Title: TGGT1_231120, putative ribosomal protein S11 in Toxoplasma gondii

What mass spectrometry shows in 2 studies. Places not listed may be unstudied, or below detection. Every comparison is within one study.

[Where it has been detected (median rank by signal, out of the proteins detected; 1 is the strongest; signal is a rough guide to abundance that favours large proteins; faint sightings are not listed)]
• tachyzoites; #2900 of 4400 (1 study)

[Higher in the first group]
• 1% oxygen vs 21% oxygen, in parasites with wild-type TgPRO, in Toxoplasma gondii tachyzoites (RH dKU80 background) complemented with TgPRO, grown in human fibroblasts and isolated: 1.5× (n=3)
• 1% oxygen vs 21% oxygen, in parasites with RNA-binding-deficient TgPRO mutant, in Toxoplasma gondii tachyzoites (RH dKU80 background) complemented with TgPRO, grown in human fibroblasts and isolated: 1.3× (n=3)